## PF3D7_0922600 (Glutamine synthetase, putative), Plasmodium falciparum

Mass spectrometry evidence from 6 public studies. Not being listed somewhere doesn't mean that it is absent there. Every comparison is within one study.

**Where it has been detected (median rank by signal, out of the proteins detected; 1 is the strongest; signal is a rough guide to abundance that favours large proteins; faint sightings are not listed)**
* asexual blood stage (Plasmodium falciparum with Homo sapiens)  no. 360 of 5900 (1 study)
* stage V gametocytes  no. 360 of 2300 (1 study)
* cultured cells  no. 510 of 3800 (2 studies, 500 to 520)
* gametocytes  no. 1700 of 4300 (1 study)
* cultured cells (Plasmodium falciparum with Homo sapiens)  no. 1700 of 2500 (1 study)

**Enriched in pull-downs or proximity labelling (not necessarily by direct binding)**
* streptavidin pull-downs from schizont-stage Plasmodium falciparum NF54 parasites cultured in human erythrocytes | PfSAMS-GFP-BirA pull-down vs wild-type NF54 control pull-down | 2.2-fold (n=3)